Homo sapiens AGAP3 – Arf-GAP with GTPase, ANK repeat and PH domain-containing protein 3 (entries 1 to 178 of 357)

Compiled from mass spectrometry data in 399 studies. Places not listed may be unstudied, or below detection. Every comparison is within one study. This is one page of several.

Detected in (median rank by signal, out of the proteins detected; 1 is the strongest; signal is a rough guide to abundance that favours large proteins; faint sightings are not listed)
- CA1 region of hippocampus | no. 430 of 5300 (1 study)
- perirhinal cortex | no. 500 of 4900 (1 study)
- entorhinal cortex | no. 580 of 4800 (1 study)
- temporal cortex | no. 700 of 4800 (2 studies, 600 to 810)
- hair shaft | no. 220 of 440 (1 study)
- temporal lobe | no. 800 of 3800 (1 study)
- prefrontal cortex | no. 1300 of 8500 (1 study)
- medulloblastoma tumor | no. 1300 of 8300 (1 study)
- brain | no. 1000 of 4700 (5 studies, 950 to 2600)
- middle temporal gyrus | no. 900 of 3200 (1 study)
- parietal cortex | no. 1000 of 3700 (1 study)
- hippocampus | no. 1100 of 4200 (3 studies, 430 to 1200)
- dentate gyrus | no. 1200 of 4900 (1 study)
- epithelial cells | no. 950 of 2900 (1 study)
- sensorimotor cortex | no. 1000 of 3200 (1 study)
- occipital cortex | no. 1100 of 3800 (1 study)
- brainstem | no. 1200 of 4000 (1 study)
- induced neurons | no. 1600 of 5900 (5 studies, 1200 to 1900)
- Merkel cell carcinoma xenograft tumor (Homo sapiens with Mus musculus) | no. 2200 of 11000 (1 study)
- cortical organoids | no. 1500 of 4900 (3 studies, 1400 to 2700)
- substantia nigra | no. 1500 of 5000 (2 studies, 1200 to 1900)
- cerebral cortex | no. 1600 of 5500 (5 studies, 950 to 2200)
- COR-L24 cells | no. 2000 of 8500 (1 study)
- frontal cortex | no. 1400 of 3900 (4 studies, 1300 to 2600)
- Purkinje cells | no. 1300 of 3400 (1 study)
- pancreatic islets | no. 1900 of 6900 (1 study)
- medulloblastoma | no. 2100 of 7700 (2 studies, 1300 to 2900)
- cortical plate | no. 1200 of 2600 (1 study)
- olfactory bulb | no. 1300 of 3000 (2 studies, 970 to 1700)
- KCNR cells | no. 2200 of 8700 (1 study)
- iPSC-derived dopaminergic neurons | no. 2200 of 8800 (1 study)
- amygdala | no. 1000 of 1700 (1 study)
- cerebellum | no. 1600 of 3700 (5 studies, 880 to 2200)
- exocrine pancreas | no. 2100 of 6700 (1 study)
- iPSC-derived neurons | no. 2200 of 6900 (5 studies, 1700 to 4600)
- LUHMES cells | no. 1800 of 4700 (2 studies, 1300 to 2300)
- CHP-212 cells | no. 1200 of 1900 (1 study)
- midbrain organoids | no. 1800 of 4400 (2 studies, 1000 to 2600)
- white matter | no. 1900 of 4700 (2 studies, 1100 to 2700)
- OCI-AML3 cells | no. 1800 of 4300 (1 study)
- MAST109 cells | no. 2700 of 8700 (1 study)
- SK-N-BE(2) cells | no. 2400 of 6600 (2 studies, 1800 to 2900)
- meninges | no. 1500 of 2400 (1 study)
- iPSC-derived retinal pigment epithelium | no. 2600 of 7600 (1 study)
- WaGa cells (Homo sapiens with Merkel cell polyomavirus) | no. 2000 of 4200 (1 study)
- iPSC-derived neuronal cells | no. 2700 of 7600 (1 study)
- PeTa cells | no. 1900 of 3700 (1 study)
- pancreatic neuroendocrine neoplasm | no. 2700 of 7000 (1 study)
- 451Lu cells | no. 2000 of 4000 (1 study)
- motor cortex | no. 1800 of 3000 (1 study)
- SK-MEL-28 cells | no. 3300 of 11000 (1 study)
- Flp-In T-REx 293 cells | no. 3000 of 8300 (1 study)
- pluripotent stem cell-derived neurons | no. 2100 of 4100 (1 study)
- SK-MEL-2 cells | no. 2700 of 6600 (1 study)
- neurons | no. 2500 of 5800 (1 study)
- germinal vesicle oocytes | no. 2600 of 6000 (1 study)
- SK-MEL-239 cells | no. 2300 of 4700 (1 study)
- SH-SY5Y cells | no. 3000 of 7500 (12 studies, middle half 2400 to 3300)
- iPSC-derived cortical neurons | no. 2600 of 5500 (2 studies, 1700 to 3400)
- 22Rv1 cells | no. 2700 of 6000 (5 studies, 1700 to 3200)
- LNCaP AI cells | no. 2900 of 6700 (1 study)
- IMR-32 cells | no. 2000 of 3200 (1 study)
- RCC4 cells | no. 2800 of 6300 (1 study)
- Mast97 cells | no. 3300 of 8700 (1 study)
- iPSC-derived neural cells | no. 3300 of 8300 (1 study)
- GP2d cells | no. 2800 of 6200 (1 study)
- liver sinusoidal endothelial cells | no. 3000 of 6800 (1 study)
- lentoid bodies | no. 3400 of 8700 (1 study)
- SW620 cells | no. 3000 of 6800 (3 studies, 2200 to 4000)
- iPSC-derived microglia | no. 2900 of 6500 (1 study)
- iPSC-derived cardioids | no. 2500 of 4600 (1 study)
- dorsolateral prefrontal cortex | no. 2000 of 2800 (1 study)
- double-positive cells | no. 2800 of 5800 (1 study)
- MD55A3 cells | no. 3300 of 7700 (1 study)
- frontal lobe | no. 2000 of 2900 (1 study)
- 2-cell embryo | no. 2900 of 6100 (1 study)
- osteosarcoma cells | no. 3200 of 7100 (1 study)
- DKFZ-BT66 cells | no. 2900 of 5700 (1 study)
- DKFZ-BT40 cells | no. 2900 of 5600 (1 study)
- BT-474 cells | no. 3400 of 8000 (2 studies, 2500 to 4300)
- MKL-1 cells (Homo sapiens with Merkel cell polyomavirus) | no. 2400 of 3900 (1 study)
- iPSC-derived midbrain progenitor cells | no. 3100 of 6700 (1 study)
- monocyte-derived mature dendritic cells (Homo sapiens with Human alphaherpesvirus 1) | no. 2400 of 3900 (1 study)
- articular chondrocytes | no. 3300 of 7200 (1 study)
- cerebral organoids | no. 3200 of 6800 (4 studies, 2600 to 3900)
- NB1 cells | no. 3500 of 8300 (2 studies, 2800 to 4300)
- A375 cells | no. 3500 of 8000 (5 studies, 2900 to 4500)
- embryoid bodies | no. 3300 of 7200 (1 study)
- monocyte-derived macrophages | no. 3000 of 5700 (4 studies, 2400 to 3900)
- iPSC-derived midbrain dopaminergic neurons | no. 3200 of 6800 (2 studies, 3100 to 3300)
- pleura | no. 2900 of 5500 (1 study)
- VCaP cells | no. 3100 of 6300 (2 studies, 3000 to 3300)
- microglia | no. 3400 of 7200 (1 study)
- bone marrow mesenchymal stem cells | no. 3300 of 7100 (1 study)
- high-grade glioma | no. 2700 of 4600 (1 study)
- melanoma | no. 3400 of 7400 (2 studies, 2200 to 4700)
- mature monocyte-derived dendritic cells (Homo sapiens with human herpesvirus 2) | no. 2500 of 3800 (1 study)
- prostate cancer cells | no. 4000 of 9600 (1 study)
- BE(2)-C cells | no. 3500 of 7400 (1 study)
- giant cell tumor of bone cells | no. 3500 of 7000 (1 study)
- MV4-11 cells | no. 3500 of 7000 (4 studies, 2200 to 4300)
- skin | no. 3000 of 5200 (1 study)
- umbilical vein endothelial cells | no. 3300 of 6500 (1 study)
- cardiac organoids | no. 3400 of 6600 (1 study)
- diffuse intrinsic pontine glioma cells | no. 2700 of 4100 (1 study)
- RKO cells | no. 3500 of 7100 (4 studies, 3000 to 5100)
- ARPE-19 cells | no. 3400 of 6600 (2 studies, 3000 to 3700)
- HEK293 cells | no. 3600 of 7300 (20 studies, middle half 3000 to 4100)
- SK-N-BE(2) cells (Homo sapiens with Human alphaherpesvirus 3) | no. 3100 of 5600 (1 study)
- THP-1 macrophages | no. 3100 of 5500 (5 studies, 2700 to 4500)
- iPSC-derived macrophages | no. 3400 of 6400 (2 studies, 2300 to 4400)
- brain microvascular endothelial cells | no. 3400 of 6500 (2 studies, 3300 to 3500)
- K562 cells | no. 3400 of 6500 (18 studies, middle half 3000 to 3900)
- MDA-MB-231 cells | no. 3400 of 6300 (10 studies, middle half 3200 to 3600)
- SUM159PT cells | no. 3400 of 6400 (1 study)
- HL-60 cells | no. 3300 of 5900 (1 study)
- LS180 cells | no. 4500 of 11000 (1 study)
- HEK293A cells | no. 2800 of 4400 (1 study)
- OCI-AML2 cells | no. 2900 of 4400 (1 study)
- PC-3 cells | no. 3500 of 6600 (4 studies, 2700 to 4100)
- neural stem cells | no. 4000 of 8400 (2 studies, 3400 to 4500)
- skin tumor | no. 3500 of 6500 (1 study)
- dermal fibroblasts | no. 3700 of 7500 (2 studies, 2000 to 5500)
- SK-N-BE(2)-C cells | no. 3000 of 4700 (1 study)
- osteoblasts | no. 3700 of 7100 (1 study)
- mammary epithelial and breast cancer cell lines | no. 2900 of 4300 (1 study)
- HEK293T cells | no. 3600 of 6700 (22 studies, middle half 2900 to 3900)
- mesenchymal stem cells | no. 3700 of 7200 (2 studies, 3500 to 4000)
- HEK293 Flp-In cells | no. 4000 of 8400 (1 study)
- SaOS-2 cells | no. 3700 of 7000 (1 study)
- U251 cells | no. 3600 of 6600 (2 studies, 3300 to 3900)
- HT-29 cells | no. 4100 of 8300 (4 studies, 2900 to 4600)
- T-REx-293 cells | no. 4200 of 8900 (1 study)
- QBI-293 cells | no. 3700 of 7000 (1 study)
- DAOY cells | no. 3700 of 7000 (1 study)
- SW1463 cells | no. 4200 of 8600 (1 study)
- myotubes | no. 3100 of 4800 (1 study)
- U-87 MG cells | no. 4000 of 7900 (2 studies, 3800 to 4200)
- jejunal enteroids | no. 3700 of 6700 (1 study)
- cultured cancer cells | no. 4200 of 8300 (1 study)
- KM12C cells | no. 3800 of 6800 (1 study)
- KBM-7 cells | no. 4000 of 7500 (1 study)
- HUVEC-CS cells | no. 3600 of 5900 (1 study)
- WM239A cells | no. 3900 of 7200 (1 study)
- HCT116 cells | no. 4200 of 8100 (8 studies, middle half 4000 to 4600)
- MCF-7 cells | no. 4100 of 7400 (11 studies, middle half 3300 to 4800)
- MEL202 R625G-DEG cells | no. 4200 of 7900 (1 study)
- cancer cell lines | no. 4000 of 7300 (1 study)
- hepatic stellate cells | no. 3800 of 6400 (1 study)
- HUVEC | no. 4400 of 8500 (3 studies, 4300 to 4500)
- exocrine pancreas parenchyma | no. 3700 of 5900 (1 study)
- PANC-1 cells | no. 4100 of 7500 (4 studies, 4100 to 5500)
- lymphoma cell lines | no. 4600 of 9100 (1 study)
- pancreatic tumor | no. 4400 of 8200 (2 studies, 4100 to 4600)
- OVCAR-8 cells | no. 3800 of 6300 (2 studies, 3700 to 4000)
- HMy2.C1R cells | no. 4300 of 7700 (1 study)
- brain organoids (Homo sapiens with Oropouche virus) | no. 3500 of 5200 (1 study)
- MCF7 and T47D cells | no. 4200 of 7400 (1 study)
- telencephalic organoids | no. 3800 of 5900 (1 study)
- 1321N1 cells | no. 5100 of 11000 (1 study)
- lung | no. 4900 of 9800 (2 studies, 4200 to 5500)
- LNCaP cells | no. 4000 of 6600 (3 studies, 3500 to 4400)
- neural progenitor cells | no. 4000 of 6500 (2 studies, 3800 to 4200)
- TT cells | no. 4400 of 8100 (1 study)
- luminal progenitor cells | no. 3800 of 5800 (1 study)
- LX-2 cells | no. 4300 of 7300 (2 studies, 3800 to 4700)
- dermal microvascular endothelial cells | no. 4100 of 6700 (2 studies, 3900 to 4200)
- ovarian tumor | no. 4500 of 8100 (2 studies, 3500 to 5500)
- SW480 cells | no. 4500 of 7900 (5 studies, 2500 to 5400)
- intestinal epithelial cell monolayers | no. 3700 of 5500 (1 study)
- N/TERT-1 keratinocytes | no. 4200 of 6900 (1 study)
- A673 cells | no. 4000 of 6300 (1 study)
- LP-1 cells | no. 4600 of 8100 (1 study)
- BJ-5ta cells | no. 4100 of 6400 (1 study)
- aortic endothelial cells | no. 4700 of 8600 (1 study)
- GSC456 glioblastoma stem cells | no. 4200 of 7000 (1 study)
- iPSC-derived cardiac cells | no. 4200 of 6800 (1 study)
- embryonic stem cells | no. 4800 of 9000 (3 studies, 3900 to 6000)